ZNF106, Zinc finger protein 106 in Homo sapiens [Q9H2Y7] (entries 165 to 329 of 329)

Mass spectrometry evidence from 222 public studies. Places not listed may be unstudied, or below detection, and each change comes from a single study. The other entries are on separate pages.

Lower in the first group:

• iPSC-derived endothelial cells (day 21) vs undifferentiated iPSCs — human iPSC-derived endothelial cells vs human induced pluripotent stem cells — 19x (n=3)
• day 17 of differentiation vs day 0 — human induced pluripotent stem cells differentiated into keratinocytes in culture — 2.4x (n=5)
• day 3 of neuronal differentiation vs undifferentiated iPSCs — human KOLF2.1J iPSCs differentiated into neurons in culture — 2.6x (n=5)
• day 7 of neuronal differentiation vs undifferentiated iPSCs — human KOLF2.1J iPSCs differentiated into neurons in culture — 9.8x (n=5)
• day 10 of neuronal differentiation vs undifferentiated iPSCs — human KOLF2.1J iPSCs differentiated into neurons in culture — 13x (n=5)
• day 14 of neuronal differentiation vs undifferentiated iPSCs — human KOLF2.1J iPSCs differentiated into neurons in culture — 14x (n=5)
• day 1 vs day 0 of doxycycline-induced NGN3 differentiation — human NGN3-inducible iPSC-derived neurons (NGN3m line) differentiated in culture — 1.6x (n=3)
• day 3 vs day 0 of doxycycline-induced NGN3 differentiation — human NGN3-inducible iPSC-derived neurons (NGN3m line) differentiated in culture — 2.1x (n=3)
• day 5 vs day 0 of doxycycline-induced NGN3 differentiation — human NGN3-inducible iPSC-derived neurons (NGN3m line) differentiated in culture — 3.1x (n=3)
• day 4 of differentiation vs day 0 iPSCs — human Ff-I01 iPSCs differentiated into hepatocyte-like cells in 2D culture — 2.1x (n=2)
• day 7 of differentiation vs day 0 iPSCs — human Ff-I01 iPSCs differentiated into hepatocyte-like cells in 2D culture — 1.3x (n=3)
• day 9 of differentiation vs day 0 iPSCs — human Ff-I01 iPSCs differentiated into hepatocyte-like cells in 2D culture — 1.7x (n=3)
• day 11 of differentiation vs day 0 iPSCs — human Ff-I01 iPSCs differentiated into hepatocyte-like cells in 2D culture — 1.7x (n=3); this study has 2 more such comparisons
• chronic BRAF-inhibitor resistant vs parental, both DMSO-treated — human K029A melanoma cells — 1.5x (n=3)
• heat shock (1 h recovery) vs mock shock — NP-40-soluble proteins of human K562 cells — 1.3x (n=3)
• compound T (48 h) vs DMSO — human LNCaP cells — 3x (n=3)
• STARD7 shRNA knockdown vs control shRNA — human MCF7 breast cancer cells — 1.8x (n=3)
• tamoxifen-resistant (TAMR) vs parental, both serum-starved and unstimulated — human MCF7 breast cancer cells — 1.9x (n=3)
• long-term estrogen-deprived (LTED) cells in their own estrogen-free medium vs parental cells in normal medium — human MCF7 breast cancer cells — 1.9x (n=3)
• long-term estrogen deprivation vs parental regular medium — human MCF7 breast cancer cells — 2.3x (n=3)
• palbociclib (7 days) vs DMSO, in serum-containing medium — human MDA-MB-231 breast cancer cells — 1.8x (n=2)
• palbociclib (7 days) vs DMSO, serum-free medium for the last 24 h — human MDA-MB-231 breast cancer cells — 1.5x (n=3)
• palbociclib (24 h) vs DMSO — human MM.1S multiple myeloma cells — 1.3x (n=2)
• YKL-06-102 (24 h) vs DMSO — human MM.1S multiple myeloma cells — 1.3x (n=2)
• E14 (1 µM, 18 h) vs DMSO — human MM.1S multiple myeloma cells — 1.6x (n=4)
• IFN-γ (48 h) vs no IFN-γ, both with negative control siRNA — human NCI-H1944 lung adenocarcinoma cells — 1.3x (n=3)
• compound T (48 h) vs DMSO — human NCI-H660 cells — 2x (n=3)
• doxycycline-induced CDS2 knockout vs DMSO vehicle — human OMM2.5 uveal melanoma cells expressing Cas9 with a doxycycline-inducible CDS2 sgRNA — 1.4x (n=3)
• wheldone (1 µM, 24 h) vs DMSO — human OV231 ovarian cancer cells — 1.6x (n=3)
• RMC-7977 (168 h) vs DMSO — human PANC-1 pancreatic cancer cells — 1.8x (n=3)
• 500 nM brequinar (7 days) vs DMSO — human PaTu-8902 pancreatic cancer cells — 1.5x (n=3)
• 5 uM brequinar (7 days) vs DMSO — human PaTu-8902 pancreatic cancer cells — 1.7x (n=3)
• compound T (48 h) vs DMSO — human PC3 cells — 2.1x (n=3)
• ZNF217 knockout vs wild type — human RC-K8 lymphoma cell clones — 1.4x (n=4)
• day 3 vs day 0 of neuronal induction, 2D culture — human ReNcell neural stem cells differentiated into neurons — 2x (n=2)
• day 8 vs day 0 of neuronal induction, 2D culture — human ReNcell neural stem cells differentiated into neurons — 1.8x (n=2)
• day 18 vs day 0 of neuronal induction, 2D culture — human ReNcell neural stem cells differentiated into neurons — 1.5x (n=2)
• day 3 vs day 0 of neuronal induction, 3D culture — human ReNcell neural stem cells differentiated into neurons — 1.6x (n=2); this study has 2 more such comparisons
• differentiation for 10 days vs undifferentiated, wild type — human SH-SY5Y neuroblastoma cells — 2x (n=3)
• 8 days vs 0 min of differentiation — human pluripotent stem cells differentiating into cerebral organoids — 1.3x (n=4)
• hypoxia vs normoxia, both at pH 6.4 — human SW1222 colorectal cancer cells — 2x (n=3)
• MVA infection (12 h) vs mock-infected (12 h) — PMA-differentiated human THP-1 macrophages — 1.9x (n=2)
• MVA infection with cytosine arabinoside (12 h) vs mock-infected (12 h) — PMA-differentiated human THP-1 macrophages — 1.9x (n=2)
• 2% DMSO vs N2B27 medium without DMSO — human naive pluripotent stem cells differentiated in 2D culture toward trophectoderm — 1.9x
• Nutlin-3a (24 h) vs DMSO, in RFX7 knock-out cells — human U2OS osteosarcoma cells — 1.5x (n=10)
• DON vs untreated — human U937 promonocytic cells — 1.9x (n=3)
• DON plus prostratin vs untreated — human U937 promonocytic cells — 2.1x (n=3)
• 100 mM ethanol for 48 h vs untreated — human VL-17A cells (HepG2 derivative overexpressing alcohol dehydrogenase and CYP2E1) — 1.5x (n=5)

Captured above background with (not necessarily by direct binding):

• anti-SND1 pull-down vs IgG, uninfected cells — co-immunoprecipitations from human A549-ACE2 cells — 5.2x (n=2)
• anti-SND1 pull-down vs IgG, SARS-CoV-2 infected cells — co-immunoprecipitations from human A549-ACE2 cells — 4.9x (n=2)
• guanidine-extracted ECM-enriched fraction vs tissue lysis buffer soluble fraction — engineered vascular tissues (fibrin-based 3D hydrogels) from primary human aortic smooth muscle cells, deglycosylated — 5x (n=7)
• PIH1D1 BioID vs EGFP BioID, with FBS — streptavidin pull-downs of BioID-labelled proteins from human Flp-In T-REx 293 cells — 2.4x (n=3)
• ADAR1 p110 wild-type bait vs GFP control bait, no interferon — tagged-bait pull-downs from human Flp-In T-REx 293 cells — 22x (n=3)
• ADAR1 p150 wild-type bait vs GFP control bait, no interferon — tagged-bait pull-downs from human Flp-In T-REx 293 cells — 5.1x (n=2)
• ADAR1 p110 wild-type bait vs GFP control bait, interferon treated — tagged-bait pull-downs from human Flp-In T-REx 293 cells — 44x (n=3)
• ADAR1 p150 wild-type bait vs GFP control bait, interferon treated — tagged-bait pull-downs from human Flp-In T-REx 293 cells — 14x (n=3)
• BirA-ADAR1 p110 vs BirA-GFP, both poly(I:C) treated — BioID proximity-labeling pull-downs from human Flp-In T-REx 293 cells — quantified only in p110 poly(I:C) (n=3)
• full-length RNPS1-UltraID vs NLS-UltraID control — streptavidin pull-downs of biotinylated proteins from human HEK293 Flp-In T-REx cells expressing Myc-UltraID constructs — quantified only in RNPS1 full-length (n=4)
• PSMA4-miniTurbo pull-down vs miniTurbo-only control pull-down, both untreated — streptavidin pull-downs of biotinylated proteins from human HEK293 (Flp-In T-REx) cells expressing PSMA4-miniTurbo vs streptavidin pull-downs of biotinylated proteins from human HEK293 (Flp-In T-REx) cells expressing miniTurbo alone — 2.7x (n=4)
• BirA*-CoREST1 pull-down vs BirA*-NLS — streptavidin pull-downs from human HEK293T cells transiently expressing BirA* fusion proteins — 2x (n=3)
• lysosomal APEX2 (LAMP1) vs cytosolic APEX2 (NES) — streptavidin pull-downs of APEX2-biotinylated proteins from human HEK293T cells — 3.1x (n=3)
• late endosome/lysosome APEX2 (LAMTOR1) vs cytosolic APEX2 (NES) — streptavidin pull-downs of APEX2-biotinylated proteins from human HEK293T cells — 4.2x (n=3)
• ZNF746 miniTurbo pull-down (DMSO) vs NLS-miniTurbo control — streptavidin pull-downs of biotinylated proteins from human HEK293T cells expressing miniTurbo fusions — quantified only in ZNF746 DMSO (n=3)
• C/EBPα p30-BirA vs BirA alone — neutravidin pull-downs of biotinylated proteins from human NB4 cells expressing BirA ligase — quantified only in p30-BirA (n=4)
• TurboID-TRIM52 pull-down vs TurboID-EGFP pull-down, both untreated — streptavidin pull-downs of biotinylated proteins from human RKO cells expressing TurboID-TRIM52 vs streptavidin pull-downs of biotinylated proteins from human RKO cells expressing TurboID-EGFP — 8.1x (n=3)
• TurboID-TRIM52 pull-down vs TurboID-EGFP pull-down, both with epoxomicin — streptavidin pull-downs of biotinylated proteins from human RKO cells expressing TurboID-TRIM52 vs streptavidin pull-downs of biotinylated proteins from human RKO cells expressing TurboID-EGFP — 3x (n=3)
• TurboID-PML wild type vs TurboID alone — streptavidin pull-downs from human U2OS cell lines stably expressing TurboID constructs — quantified only in PML WT (n=3)
• TurboID-PML wild type vs TurboID alone, both with arsenic trioxide — streptavidin pull-downs from human U2OS cell lines stably expressing TurboID constructs — quantified only in PML WT ATO (n=3)
• YFP-PML pull-down vs wild-type control pull-down, both treated with 1 uM arsenic for 2 h — anti-GFP nanobody pull-downs from nuclear extracts of human U2OS cells — quantified only in YFP-PML arsenic (n=4)
• anti-SUMO2/3 IP vs control IgG IP, in wild-type cells — immunoprecipitates from human U2OS cells — quantified only in WT SUMO2/3 IP (n=3)
• anti-SUMO2/3 IP vs control IgG IP, in SENP3 knockout cells — immunoprecipitates from human U2OS cells — quantified only in KO SUMO2/3 IP (n=3)
• TurboID-Δ133p53β pull-down vs TurboID alone — streptavidin pull-downs from human U2OS Flp-In T-REx cells expressing TurboID fusions, induced with tetracycline for 24 h — 2.1x (n=3)

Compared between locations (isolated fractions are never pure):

• fibroblasts vs iPSCs — Homo sapiens — 4.2x lower (n=3)
• foreskin fibroblasts vs H9 embryonic stem cells — Homo sapiens — 1.5x lower (n=3)
• foreskin fibroblasts vs HS980 embryonic stem cells — Homo sapiens — 1.4x lower (n=3)
• nuclear vs cytoplasmic fraction, mock-infected — Homo sapiens foreskin fibroblasts — quantified only in Nucleus mock (n=3)
• nuclear fraction vs cytoplasmic fraction — Homo sapiens HEK293F cells — quantified only in nucleus input (n=4)
• microsomes vs cell lysate — human HEK293T cells expressing cleavable epitope-tagged SEC61b — 1.6x higher (n=3)
• HT-29 cells vs iPSCs — Homo sapiens — 1.8x lower (n=3)
• HUVECs vs iPSCs — Homo sapiens — 7.7x lower (n=3)
• nucleus vs whole cell input — human neural stem cells — 1.8x higher (n=4)
• nucleus vs cytosol — human neural stem cells — 2.3x higher (n=4)
• RKO cells vs iPSCs — Homo sapiens — 3x lower (n=3)

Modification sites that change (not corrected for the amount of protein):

• K437 acetylation (Q9H2Y7): HDAC3 knockout with catalytically inactive HDAC3 vs wild type — human HAP1 cells — 1.5x higher (n=3)
• S1025 phosphorylation (Q9H2Y7): 10% serum (10 min) vs untreated — human ML-1 cells — 7.7x lower (n=4)
• S1025 and/or S1026 phosphorylation (Q9H2Y7): long-term estrogen-deprived (LTED) cells in their own estrogen-free medium vs parental cells in normal medium — human MCF7 breast cancer cells — 6.4x lower (n=3)
• S1025 and/or S1026 phosphorylation (Q9H2Y7): DYRK1B-SFB overexpression (doxycycline, 36 h) vs DYRK1B control line — human RPE1 epithelial cells — 1.4x higher (n=2)
• S1025 and/or S1026 phosphorylation (Q9H2Y7): LB-100 (4 µM, 12 h) vs untreated — human SW-480 colorectal adenocarcinoma cells — 2.1x lower (n=4)
• S1025 and/or S1026 phosphorylation (Q9H2Y7): 10 µM ALGERNON (72 h) vs untreated — human U251 glioblastoma cells — 1.9x higher (n=4)
• S1026 phosphorylation (Q9H2Y7): 10% serum (10 min) vs untreated — human cardiac myocytes (HCM) in culture — 2.4x lower (n=4)
• S1026 phosphorylation (Q9H2Y7): kinase-dead DYRK1A(K188R)-SFB vs wild-type DYRK1A-SFB overexpression — human RPE-1 retinal pigment epithelial cells — 1.5x lower (n=4)
• S1057 phosphorylation (Q9H2Y7): 10% serum (10 min) vs untreated — human HaCaT cells — 3.2x higher (n=4)
• S1279 phosphorylation (Q9H2Y7): hypoxia and glucose deprivation vs normoxia and glucose-replete — human 5637 bladder cancer cells — 1.9x lower (n=3)
• S1279 phosphorylation (Q9H2Y7): activation for 6 h vs unstimulated — human Jurkat T cells — 1.6x higher (n=3)
• S1279 phosphorylation (Q9H2Y7): MRTX1257 (24 h) vs DMSO — human MIA PaCa-2 pancreatic cancer cells — 1.6x lower (n=4)
• S1279 phosphorylation (Q9H2Y7): 4 days vs 0 min of differentiation — human pluripotent stem cells differentiating into cerebral organoids — 1.4x lower (n=4)
• S1279 phosphorylation (Q9H2Y7): 8 days vs 0 min of differentiation — human pluripotent stem cells differentiating into cerebral organoids — 1.4x lower (n=4)
• S1279 phosphorylation (Q9H2Y7): LB-100 (4 µM, 12 h) vs untreated — human SW-480 colorectal adenocarcinoma cells — 2.2x lower (n=4)
• S1302 phosphorylation (Q9H2Y7): 10% serum (10 min) vs untreated — human cardiac myocytes (HCM) in culture — 1.8x lower (n=4)
• S1302 phosphorylation (Q9H2Y7): Salmonella infection (30 min) vs uninfected — human HCT116 cells — 1.6x higher (n=3)
• S1302 phosphorylation (Q9H2Y7): cisplatin for 24 h vs untreated, V5-CT45 cells — human OVCAR5 ovarian cancer cells — 1.9x lower (n=4)
• S1315 phosphorylation (Q9H2Y7): 10% serum (10 min) vs untreated — human BT-474 cells — 3.6x higher (n=4)
• S1328 phosphorylation (Q9H2Y7): long-term estrogen-deprived (LTED) vs parental, both serum-starved and unstimulated — human MCF7 breast cancer cells — 2.5x lower (n=3)
• S1328 phosphorylation (Q9H2Y7): okadaic acid vs untreated — human retinal pigment epithelial cells — 1.4x lower (n=3)
• S1328 phosphorylation (Q9H2Y7): LB-100 (4 µM, 12 h) vs untreated — human SW-480 colorectal adenocarcinoma cells — 2x lower (n=4)
• S1370 phosphorylation (Q9H2Y7): MRTX1257 (24 h) vs DMSO — human MIA PaCa-2 pancreatic cancer cells — 1.5x lower (n=4)
• S1370 phosphorylation (Q9H2Y7): cisplatin for 24 h vs untreated, V5-CT45 cells — human OVCAR5 ovarian cancer cells — 1.5x lower (n=4)
• S1370 phosphorylation (Q9H2Y7): 4 days vs 0 min of differentiation — human pluripotent stem cells differentiating into cerebral organoids — 1.4x lower (n=4)
• S1370 phosphorylation (Q9H2Y7): LB-100 (4 µM, 12 h) vs untreated — human SW-480 colorectal adenocarcinoma cells — 2.4x lower (n=4)
• S400 phosphorylation (Q9H2Y7): MRTX1257 (24 h) vs DMSO — human MIA PaCa-2 pancreatic cancer cells — 1.6x lower (n=4)
• S413 phosphorylation (Q9H2Y7): vvDD-IL2 vaccinia virus infection vs mock — human PANC-1 pancreatic carcinoma cells — 2.3x higher (n=4)
• S452 phosphorylation (Q9H2Y7): 30 min anti-IgM stimulation vs unstimulated, both with DMSO solvent — human BL-2 Burkitt lymphoma cells — 2.3x higher (n=2)
• S452 phosphorylation (Q9H2Y7): 10% serum (10 min) vs untreated — human BT-474 cells — 7.1x higher (n=4)
• S452 phosphorylation (Q9H2Y7): 10% serum (10 min) vs untreated — human cardiac myocytes (HCM) in culture — 6.9x higher (n=4)
• S452 phosphorylation (Q9H2Y7): 10% serum (10 min) vs untreated — human DLD-1 cells — 35x higher (n=4)
• S452 phosphorylation (Q9H2Y7): 10% serum (10 min) vs untreated — human HaCaT cells — 5.8x higher (n=4)
• S452 phosphorylation (Q9H2Y7): 10% serum (10 min) vs untreated — human ML-1 cells — 11x higher (n=4)
• S590 and/or S595 phosphorylation (Q9H2Y7): orthochromatic stage vs polychromatophilic stage — FACS-sorted erythroid cells from in vitro differentiation of human CD34+ hematopoietic stem and progenitor cells — 2.8x lower (n=4)
• S590 and/or S595 phosphorylation (Q9H2Y7): vvDD-IL2 vaccinia virus infection vs mock — human PANC-1 pancreatic carcinoma cells — 1.5x lower (n=4)
• S641 phosphorylation (Q9H2Y7): DYRK1A(WT)-SFB overexpression vs parental — human RPE-1 retinal pigment epithelial cells — 1.6x higher (n=4)
• S641 phosphorylation (Q9H2Y7): kinase-dead DYRK1A(K188R)-SFB vs wild-type DYRK1A-SFB overexpression — human RPE-1 retinal pigment epithelial cells — 1.8x lower (n=4)
• S641 phosphorylation (Q9H2Y7): LB-100 (4 µM, 12 h) vs untreated — human SW-480 colorectal adenocarcinoma cells — quantified only in untreated (n=4)
• S661 phosphorylation (Q9H2Y7): 4 days vs 0 min of differentiation — human pluripotent stem cells differentiating into cerebral organoids — 1.4x lower (n=4)
• S661 phosphorylation (Q9H2Y7): 8 days vs 0 min of differentiation — human pluripotent stem cells differentiating into cerebral organoids — 1.4x lower (n=4)
• S761 phosphorylation (Q9H2Y7): MRTX1257 (24 h) vs DMSO — human NCI-H358 lung cancer cells — 1.6x lower (n=4)
• S761 phosphorylation (Q9H2Y7): MRTX1257 (24 h) vs DMSO — human MIA PaCa-2 pancreatic cancer cells — 2x lower (n=4)
• S761 phosphorylation (Q9H2Y7): vvDD-IL2 vaccinia virus infection vs mock — human PANC-1 pancreatic carcinoma cells — 1.9x lower (n=4)
• S761 phosphorylation (Q9H2Y7): 4 days vs 0 min of differentiation — human pluripotent stem cells differentiating into cerebral organoids — 3.6x lower (n=4)
• S761 phosphorylation (Q9H2Y7): 8 days vs 0 min of differentiation — human pluripotent stem cells differentiating into cerebral organoids — 3.1x lower (n=4)
• S859 phosphorylation (Q9H2Y7): 30 min anti-IgM stimulation vs unstimulated, both with DMSO solvent — human BL-2 Burkitt lymphoma cells — 1.8x higher (n=2)
• S859 phosphorylation (Q9H2Y7): 10% serum (10 min) vs untreated — human DLD-1 cells — 2.6x higher (n=4)
• S859 phosphorylation (Q9H2Y7): 10% serum (10 min) vs untreated — human HaCaT cells — 31x higher (n=4)
• S859 phosphorylation (Q9H2Y7): brigatinib (2.5 µM, 24 h) vs untreated — human OVCAR-8 ovarian cancer cells — 1.4x lower (n=3)
• S859 phosphorylation (Q9H2Y7): DYRK1B-SFB overexpression (doxycycline, 36 h) vs DYRK1B control line — human RPE1 epithelial cells — 1.4x higher (n=2)
• S861 phosphorylation (Q9H2Y7): HBSS starvation (1 h) vs fed DMEM — human A549 cells — 1.5x lower (n=6)
• S861 phosphorylation (Q9H2Y7): 10% serum (10 min) vs untreated — human HaCaT cells — 2.9x higher (n=4)
• S861 phosphorylation (Q9H2Y7): long-term estrogen-deprived (LTED) vs parental, both serum-starved and unstimulated — human MCF7 breast cancer cells — 7.4x lower (n=3)
• S861 phosphorylation (Q9H2Y7): vvDD-IL2 vaccinia virus infection vs mock — human PANC-1 pancreatic carcinoma cells — 1.9x lower (n=4)
• S864 phosphorylation (Q9H2Y7): cisplatin for 24 h vs untreated, V5 control cells — human OVCAR5 ovarian cancer cells — 1.5x higher (n=4)
• S864 phosphorylation (Q9H2Y7): cisplatin for 24 h vs untreated, V5-CT45 cells — human OVCAR5 ovarian cancer cells — 2.2x higher (n=4)
• S893 phosphorylation (Q9H2Y7): cisplatin for 24 h vs untreated, V5-CT45 cells — human OVCAR5 ovarian cancer cells — 3.2x lower (n=4)
• S893 phosphorylation (Q9H2Y7): 8 days vs 0 min of differentiation — human pluripotent stem cells differentiating into cerebral organoids — 1.4x lower (n=4)
• S937 phosphorylation (Q9H2Y7): 10% serum (10 min) vs untreated — human DLD-1 cells — 4.4x higher (n=4)
• S937 phosphorylation (Q9H2Y7): 10% serum (10 min) vs untreated — human HaCaT cells — 6x higher (n=4)
• S937 phosphorylation (Q9H2Y7): glucagon vs vehicle — human hepatocellular carcinoma cells, phosphopeptide-enriched — 5.8x higher (n=4)
• S937 phosphorylation (Q9H2Y7): long-term estrogen-deprived (LTED) vs parental, both serum-starved and unstimulated — human MCF7 breast cancer cells — 7.8x lower (n=3)
• S937 phosphorylation (Q9H2Y7): tamoxifen-resistant (TAMR) vs parental, both serum-starved and unstimulated — human MCF7 breast cancer cells — 4.9x lower (n=3)
• S937 phosphorylation (Q9H2Y7): 10% serum (10 min) vs untreated — human MIA PaCa-2 cells — 1.8x higher (n=4)
• S937 phosphorylation (Q9H2Y7): BDNF for 45 min vs unstimulated — human SH-SY5Y neuroblastoma cells stably expressing TrkB — 3.3x higher (n=3)
• T1021 phosphorylation (Q9H2Y7): 10% serum (10 min) vs untreated — human cardiac myocytes (HCM) in culture — 33x higher (n=4)
• T1021 phosphorylation (Q9H2Y7): 10% serum (10 min) vs untreated — human DLD-1 cells — 10x higher (n=4)
• T1021 phosphorylation (Q9H2Y7): 10% serum (10 min) vs untreated — human HaCaT cells — 26x higher (n=4)
• T1467 phosphorylation (Q9H2Y7): 10% serum (10 min) vs untreated — human DLD-1 cells — 19x higher (n=4)
• T357 phosphorylation (Q9H2Y7): 10% serum (10 min) vs untreated — human cardiac myocytes (HCM) in culture — 4.5x lower (n=4)
• T397 phosphorylation (Q9H2Y7): MRTX1257 (24 h) vs DMSO — human MIA PaCa-2 pancreatic cancer cells — 1.6x lower (n=4)
• T443 phosphorylation (Q9H2Y7): 30 min anti-IgM stimulation vs unstimulated, both with DMSO solvent — human BL-2 Burkitt lymphoma cells — 1.5x lower (n=2)
• T443 phosphorylation (Q9H2Y7): copanlisib (24 h) vs vehicle control (24 h) — human pancreatic ductal adenocarcinoma cells — 3x lower (n=3)
• T443 phosphorylation (Q9H2Y7): copanlisib plus subasumstat (24 h) vs vehicle control (24 h) — human pancreatic ductal adenocarcinoma cells — 3x lower (n=3)
• T640 phosphorylation (Q9H2Y7): USP7 inhibitor (2 h) vs untreated — human retinal pigment epithelial cells — 1.7x lower (n=3)
• T640 phosphorylation (Q9H2Y7): USP7 inhibitor (4 h) vs untreated — human retinal pigment epithelial cells — 1.7x lower (n=2)
• T640 phosphorylation (Q9H2Y7): okadaic acid vs untreated — human retinal pigment epithelial cells — 1.7x lower (n=3)
• T640 phosphorylation (Q9H2Y7): 4 days vs 0 min of differentiation — human pluripotent stem cells differentiating into cerebral organoids — 1.9x lower (n=4)
• T640 phosphorylation (Q9H2Y7): 8 days vs 0 min of differentiation — human pluripotent stem cells differentiating into cerebral organoids — 1.7x lower (n=4)
• T640 phosphorylation (Q9H2Y7): LB-100 (4 µM, 12 h) vs untreated — human SW-480 colorectal adenocarcinoma cells — quantified only in LB-100 (n=4)
• T768 phosphorylation (Q9H2Y7): 30 min anti-IgM stimulation vs unstimulated, both with DMSO solvent — human BL-2 Burkitt lymphoma cells — 1.9x higher (n=2)